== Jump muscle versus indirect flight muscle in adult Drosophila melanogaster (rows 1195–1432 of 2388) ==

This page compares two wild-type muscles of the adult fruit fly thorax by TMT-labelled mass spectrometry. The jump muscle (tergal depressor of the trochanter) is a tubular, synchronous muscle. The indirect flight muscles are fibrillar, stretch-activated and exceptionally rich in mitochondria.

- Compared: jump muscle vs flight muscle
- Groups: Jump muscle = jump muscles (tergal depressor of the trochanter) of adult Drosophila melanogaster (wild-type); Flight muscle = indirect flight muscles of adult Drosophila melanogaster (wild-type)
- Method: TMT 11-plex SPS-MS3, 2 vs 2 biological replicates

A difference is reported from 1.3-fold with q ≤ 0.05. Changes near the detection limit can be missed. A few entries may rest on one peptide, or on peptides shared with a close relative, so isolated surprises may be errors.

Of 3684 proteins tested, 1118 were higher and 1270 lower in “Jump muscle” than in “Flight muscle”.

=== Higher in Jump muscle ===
Gene name,Protein id,Protein name,Fold
Syp,A0A0B4KHT5,"Syncrip, isoform J",1.8×
Dmel\CG5381,Q9VKZ6,"Uncharacterized protein, isoform A",1.8×
Pcmt,A0A0B4KGK0,Protein-L-isoaspartate O-methyltransferase,1.8×
Actn,M9PGA7,"Alpha actinin, isoform G",1.8×
EMC1,Q9VHY6,"ER membrane protein complex 1, isoform A",1.8×
A0A1B2AKI4,A0A1B2AKI4,GEO08417p1,1.8×
Piezo,Q24436,ORF1,1.8×
Ubc7,Q9N9Z5,Ubiquitin conjugating enzyme,1.8×
Vha13,A0A0B4LHE7,V-type proton ATPase subunit G,1.8×
HDC05603,Q6IGR5,HDC05603,1.8×
lig,A0A126GUM8,"Lingerer, isoform L",1.8×
CG9617,C0MKD5,CG9617-PA,1.8×
eIF4H1,X2JC79,"Eukaryotic translation initiation factor 4H1, isoform D",1.8×
alpha-Spec,M9PGV6,"Alpha spectrin, isoform B",1.8×
Hsepi,A1Z6M8,"Heparan sulfate C5-epimerase, isoform A",1.8×
CG7656,Q6AWG5,GH23746p,1.8×
Dmel\CG6125,Q9VF65,"Uncharacterized protein, isoform A",1.8×
Dmel\CG8149,Q9VHC8,LD31448p,1.7×
capt,Q9VPX6,Adenylyl cyclase-associated protein,1.7×
Pabp2,E2QC83,"Pabp2, isoform B",1.7×
CG8209,Q8SYN6,RE50471p,1.7×
Saf-B,Q8IMV6,"Scaffold attachment factor B, isoform B",1.7×
glob1,Q9VF15,GEO09476p1,1.7×
Mpcp2,Q0E8E8,"Phosphate carrier protein, mitochondrial",1.7×
Dmel\CG11964,Q9VHJ7,LD41978p,1.7×
BcDNA:GH10120,X2JFT8,"Uncharacterized protein, isoform C",1.7×
Cep135,M9PCK8,"Centrosomal protein 135kDa, isoform C",1.7×
fit,Q9VD66,Female-specific independent of transformer,1.7×
CalpA,A8DYJ3,"Calpain-A, isoform C",1.7×
Mtp,Q9VIH3,Microsomal triacylglycerol transfer protein,1.7×
shrb,Q8T0Q4,Charged multivesicular body protein 4,1.7×
Tpr2,Q8IGL2,RE69804p,1.7×
Pxn-RE,D2NUH5,GH13031p,1.7×
Golgin245,Q8T8Q5,SD05887p,1.7×
A0A1B2AJY5,A0A1B2AJY5,GEO01114p1,1.7×
prod,Q7JNE1,Non-histone chromosomal protein Prod,1.7×
Epg5,A0A0B4K6N7,"Ectopic P-granules autophagy protein 5, isoform D",1.7×
ReepB,A1Z9M2,Receptor expression-enhancing protein,1.7×
Tapdelta,Q7KLX3,Translocon-associated protein subunit delta,1.7×
Irbp18,Q9VTE8,GEO08928p1,1.7×
lincRNA.473,M9PHT9,"Uncharacterized protein, isoform L",1.7×
GstE1,Q7KK90,GH14654p,1.7×
Rrp1,B7YZZ9,DNA-(apurinic or apyrimidinic site) lyase,1.7×
PGRP-SD,Q0IGZ4,IP02674p,1.7×
Dmel\CG1572,Q9VYX8,LD04844p,1.7×
Dmel\CG12177,Q9VYA1,RE18811p,1.7×
Rgk3,A0A076NAB7,"Rad, Gem/Kir family member 3, isoform E",1.7×
unc-45,Q960B1,SD10334p,1.7×
CG13335,Q8IH23,GEO02102p1,1.7×
Lpin,A0A0B4JCS1,"Lipin, isoform G",1.7×
Stt3B,Q7KN63,GM01838p,1.7×
Hip1,Q86BS5,"Huntingtin interacting protein 1, isoform B",1.7×
LanB2,X2JAW6,"Laminin B2, isoform B",1.7×
Ubc10,Q7K738,Ubiquitin-conjugating enzyme E2-18 kDa,1.7×
GCS2beta,Q9VJD1,"Glucosidase 2 beta subunit, isoform A",1.7×
rump,Q9VHC7,FI21236p1,1.7×
Dmel\CG32147,Q8SZB7,RE07960p,1.7×
ClC-a-RF,H1UUP0,Chloride channel protein,1.7×
Eig71Ef,Q24074,L71-5,1.7×
Nmda1,Q7JRM9,GH11283p,1.7×
Cp1-RC,C6SV44,RE21773p,1.7×
Capr,E4NKG1,"Caprin, isoform B",1.7×
SCCRO4,M9MRX5,Defective in cullin neddylation protein,1.7×
PlexA,Q9V491,"Plexin A, isoform A",1.7×
Prp3,Q8MRG6,"Precursor RNA processing 3, isoform B",1.7×
Chro,Q86BS3,"Chromator, isoform A",1.7×
Itp-r83A,A0A0B4LGN1,"Inositol 1,4,5,-tris-phosphate receptor, isoform C",1.7×
antr,Q4V3Y4,"Antares, isoform A",1.7×
Tob,A4V4L0,"Tob, isoform E",1.7×
CG32132-RA,I3VPY0,MIP36001p1,1.7×
Wdfy2,Q9VKW1,LD41958p,1.7×
Acn,Q9VJ12,"Acinus, isoform A",1.7×
A0A1B2AIW6,A0A1B2AIW6,GEO09622p1,1.7×
Hrb98DE-RA,E8NH29,LD46071p,1.7×
jagn,E2QD00,"Jagunal, isoform B",1.7×
A0A1B2AIX7,A0A1B2AIX7,GEO04306p1,1.7×
U2af50,M9NH51,U2 snRNP auxiliary factor large subunit,1.7×
Dmel\CG10562,Q961Q8,GH10454p,1.7×
Dmel\CG14984,Q9VZK4,GEO10764p1,1.7×
Vha44,B7YZI0,"Vacuolar H[+] ATPase 44kD subunit, isoform F",1.7×
cin-RA,E4NKI3,Molybdopterin molybdenumtransferase,1.7×
cer,A1ZBK7,Crammer,1.7×
parvin,Q9VWD0,GH23568p,1.7×
TrpRS,Q9U4Y0,Tryptophanyl-tRNA synthetase,1.7×
qkr58E-2,Q9W254,"Quaking related 58E-2, isoform A",1.7×
Ttd14,A8DYI2,"TRPL translocation defect 14, isoform C",1.7×
Tep3,Q9VLY7,TEP1-F,1.7×
Sec24CD,M9PC99,"Secretory 24CD, isoform C",1.7×
A0A1B2AKN7,A0A1B2AKN7,GEO07788p1,1.7×
Dmel\CG9586,Q8SYU0,Coiled-coil domain-containing protein 43,1.7×
sqd,A0A0B4K6U6,"Squid, isoform E",1.7×
SC35-RB,C1C547,MIP01221p,1.7×
Thor,Q9XZ56,Eukaryotic translation initiation factor 4E-binding protein,1.7×
CG2224,Q8T8R5,AT31826p,1.7×
CdsA-RA,H9ZJM9,Phosphatidate cytidylyltransferase,1.7×
CT22515,Q9VKS1,RE24635p,1.7×
Dmel\CG7985,Q9VEB8,Hexosaminidase D,1.7×
klar,Q9Y0E4,Klarsicht protein,1.7×
MSBP,Q9VXM4,LD12946p,1.7×
HDC14877,Q6IJI0,HDC14877,1.7×
CG42806-RB,F3YD72,SD23574p,1.7×
step,Q0E8N2,MIP16918p,1.7×
Dmel\CG10103,M9PEJ2,IST1 homolog,1.7×
Ndc80,Q9VYB1,Kinetochore protein NDC80,1.7×
CG5154,E1UIC3,CG5154 protein,1.7×
Rbcn-3B,Q2XXU2,CG17766,1.7×
CG30122-RB,C7LAA5,GM15464p,1.7×
CG12815,A0A0B4KFK4,"Uncharacterized protein, isoform E",1.7×
Dmel\CG11400,Q7JV39,GH01142p,1.7×
ringer,M9NFZ9,"Ringmaker, isoform B",1.7×
Dmel\CG30122,E1JGL8,"Uncharacterized protein, isoform C",1.7×
Ist1,Q9VRY6,IST1 homolog,1.7×
Dmel\CG1371,A1Z843,Nodal modulator 3,1.7×
Nedd4,B7Z068,"Nedd4, isoform H",1.7×
Cht7,Q9VZV2,Chitinase 7,1.7×
Cbs,Q9VRD9,Cystathionine beta-synthase,1.7×
BcDNA.LD23634,Q9V3Y5,BcDNA.LD23634,1.7×
l(2)efl,A0A0B4KEY5,"Lethal (2) essential for life, isoform C",1.7×
Msp300,M9MRD4,"Muscle-specific protein 300 kDa, isoform B",1.6×

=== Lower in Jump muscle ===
Gene,Protein id,Protein,Fold
Dmel\CG8613,Q5BIA9,RE10908p,2.9×
mIF2,Q8MS23,RE37995p,2.9×
Hacd1,Q9VKD2,Very-long-chain (3R)-3-hydroxyacyl-CoA dehydratase,2.9×
CG15117,Q6NL66,Beta-glucuronidase,2.9×
mRpL16,O46082,EG:63B12.2 protein,2.9×
AspRS-m,Q9VJH2,"Aspartyl-tRNA synthetase, mitochondrial, isoform A",2.9×
Obp51a,Q7KE33,Odorant binding protein c,2.9×
Dhrs4,Q9VRJ4,Dehydrogenase/reductase 4,2.9×
ABCB7-RB,E6PBW9,"Iron-sulfur clusters transporter ABCB7, mitochondrial",2.8×
Srlp,Q9VG69,LP03547p,2.8×
Ugt35B1,Q9VGT0,UDP-glucuronosyltransferase,2.8×
CG12551,A1Z6I3,Serpin domain-containing protein,2.8×
CG13163,Q4V5V1,IP07850p,2.8×
Ugt37D1,Q9VJH8,FI03416p,2.8×
Dmel\CG5567,Q9VVL5,FI11325p,2.8×
mRpL15,Q8T9L3,Large ribosomal subunit protein uL15m,2.8×
Pcyt1,Q7K4C7,choline-phosphate cytidylyltransferase,2.8×
Dmel\CG6830,Q9VGJ8,RE03989p,2.8×
Jon65Aiv,Q9VRS6,Jonah 65Aiv,2.8×
Kyat,Q8SXC2,FI04487p,2.8×
galla-1,A0A0B4LG04,"Galla-1, isoform B",2.8×
Dmel\CG11929,X2JD52,"Uncharacterized protein, isoform B",2.8×
CYC4,Q7K231,RING-type E3 ubiquitin transferase,2.8×
Rox8,Q08212,Polyadenylate-binding protein,2.8×
CG12170,Q8IGI4,RH10820p,2.8×
Arpc2,X2JAI2,Arp2/3 complex 34 kDa subunit,2.8×
Tim9a,X2JEU5,Mitochondrial import inner membrane translocase subunit,2.8×
Abhd18,Q86P67,RH36554p,2.8×
kis,M9NEL3,"Kismet, isoform F",2.8×
CG13026,Q0IGZ1,IP05440p,2.8×
BVR,Q9VH72,TA01656p1,2.8×
CPT2,Q9VZW7,Carnitine palmitoyltransferase 2,2.8×
Dmel\CG43066,A0A0B4K7V4,Transporter,2.8×
mRpL50,Q9V3E3,Large ribosomal subunit protein mL50,2.7×
mRpL4,Q9V3D0,Large ribosomal subunit protein uL4m,2.7×
CG4791,Q9VL46,"Uncharacterized protein, isoform A",2.7×
mfas-RG,E8NH85,AT16455p,2.7×
mRpL21,Q9VVX4,"Mitochondrial ribosomal protein L21, isoform A",2.7×
ufd2,Q9VK44,,2.7×
scu,O18404,3-hydroxyacyl-CoA dehydrogenase type-2,2.7×
Dmel\CG4186,Q9VPC2,Coiled-coil-helix-coiled-coil-helix domain-containing protein 7,2.7×
bcn92,A0A0F6QCW0,Bcn92-RA,2.7×
Cyp6a17,A0A0B4LF54,"Cytochrome P450-6a17, isoform B",2.7×
Gyg,A0A0B4LFW5,"Glycogenin, isoform E",2.7×
NO66,E2QD64,"Uncharacterized protein, isoform B",2.7×
Ssadh,Q9VBP6,Succinate-semialdehyde dehydrogenase,2.7×
tnc,D0UGE6,Tenectin isoform 1,2.7×
Dmel\CG17104,Q9VKS4,LD16579p,2.7×
CG33085,Q86BM0,"Uncharacterized protein, isoform A",2.7×
CG13081-RA,F3YD59,MIP30260p,2.7×
mRpL46,Q9W086,Mitochondrial ribosomal protein L46,2.7×
faf,A0A0B4K7S0,"Fat facets, isoform D",2.7×
Dmel\CG17508,A1Z6G4,RE41154p1,2.7×
CG6163-RA,B3DN79,SD11096p,2.7×
Dmel\CG2124,Q9W2T3,CG2124,2.7×
Dmel\CG11686,Q9VFX9,GEO11419p1,2.7×
mRpL49,F3YDM8,Large ribosomal subunit protein mL49,2.7×
Ivd,Q9VSL9,"Isovaleryl-CoA dehydrogenase, mitochondrial",2.7×
Dmel\CG31769,Q8SZK5,RH26533p,2.7×
Vps28,A0A0B4KF05,Vacuolar protein sorting-associated protein 28 homolog,2.7×
Dmel\CG2157,X2JEE5,"Uncharacterized protein, isoform B",2.7×
Dmel\CG4552,Q9VPW9,TBC1 domain family member 23,2.6×
Gdh,Q8IMY1,Glutamate dehydrogenase,2.6×
Jon99Ciii,A0A0B4LHX9,"Jonah 99Ciii, isoform B",2.6×
Hsc20,A8JNT7,Heat shock protein cognate 20,2.6×
Mst57Da-RA,B9EQT6,IP09740p,2.6×
mRRF1,Q9VSW4,"Ribosome-recycling factor, mitochondrial",2.6×
mRpL47,Q8T3V6,Large ribosomal subunit protein uL29m,2.6×
CG6094,C0MKK6,Large ribosomal subunit protein mL62,2.6×
Mdr65,Q8MRC4,ABC-type xenobiotic transporter,2.6×
mRpS18B,Q9VIN9,Small ribosomal subunit protein mS40,2.6×
mRpL1,Q9VHT5,Large ribosomal subunit protein uL1m,2.6×
HDC06741,Q6IGB7,HDC06741,2.6×
mRpL30,Q9W4I3,Large ribosomal subunit protein uL30m,2.6×
CT16777,X2JA11,Mitochondrial 2-oxodicarboxylate carrier,2.6×
Jon99Fii,Q9VA67,Jonah 99Fii,2.6×
BcDNA:RH03087,Q8SXQ5,Glutaredoxin,2.6×
barc,Q7K204,"Barricade, isoform A",2.6×
qm,Q9VS54,"Quemao, isoform A",2.5×
Ccdc6,Q9VVC8,LD23434p,2.5×
ACAT,Q9W0H6,Acetyl-CoA acetyltransferase 2,2.5×
Dmac2,Q9VPC1,Distal membrane arm assembly component 2,2.5×
Dmel\CG17996,Q9VJJ1,COX assembly mitochondrial protein,2.5×
Hsdl2,Q9VB10,Hydroxysteroid dehydrogenase-like protein 2,2.5×
Echs1,Q7JR58,"Probable enoyl-CoA hydratase, mitochondrial",2.5×
Dmel\CG5599,Q9VXY3,Dihydrolipoamide acetyltransferase component of pyruvate dehydrogenase complex,2.5×
Ent2,Q9VMB6,"Equilibrative nucleoside transporter 2, isoform A",2.5×
Cox17,Q9VXY5,Cytochrome c oxidase copper chaperone,2.5×
CG9865(uORF1),B7YZN8,GH02741p1,2.5×
Muc14A,Q8IR22,Mucin 14A,2.5×
CG5789,A8WHL5,RE51716p,2.5×
Ugt49C1,Q9W2J3,UDP-glucuronosyltransferase,2.5×
mRpL27-RA,B5RJ05,FI06434p,2.5×
AP-1gamma,Q7KVR8,AP-1 complex subunit gamma,2.5×
RfC3,Q9VKW3,Replication factor C subunit 3,2.5×
Cont-RA,C4IXZ0,RT02589p,2.5×
Cyp6a23,B5T201,Uncharacterized protein Cyp6a23,2.5×
Pbgs,Q9VTV9,Delta-aminolevulinic acid dehydratase,2.5×
Nubpl,Q9V9M8,Iron-sulfur cluster transfer protein Nubpl,2.5×
Ak3,Q9VGU6,"GTP:AMP phosphotransferase, mitochondrial",2.4×
osi,Q9VJG4,Electron transfer flavoprotein regulatory factor 1 homolog,2.4×
mop,Q9VUH6,Myopic,2.4×
mRpS18C,Q9VA81,GEO10172p1,2.4×
mRpS31,Q9VUX1,Mitochondrial ribosomal protein S31,2.4×
CG2885,Q5IFC1,CG2885,2.4×
Wdr62,A8DYT1,"WD repeat domain 62, isoform D",2.4×
Dmel\CG2065,Q7JYX2,NADP-retinol dehydrogenase,2.4×
Dmel\CG10194,Q9VIV6,GH04973p,2.4×
Agpat4,Q9VV49,"1-Acylglycerol-3-phosphate O-acyltransferase 4, isoform A",2.4×
ORE-8,Q7K3Q2,GH20226p,2.4×
BcDNA:SD18306,A0A0B4KFH5,"Uncharacterized protein, isoform D",2.4×
mRpS30,Q9VXP3,GH05406p,2.4×
Dmel\CG10973,Q95RI2,LD28549p,2.4×
Dmel\CG5377,Q9VD00,FI07666p,2.4×
DmP29,Q9W0X3,LD24657p,2.4×
HDC03861,Q6IH09,HDC03861,2.3×
Marc,A1Z803,FI02892p,2.3×
mRF1,Q9VK20,LD18447p,2.3×
Dmel\CG1695,Q8IQ31,Small G protein signaling modulator 2,2.3×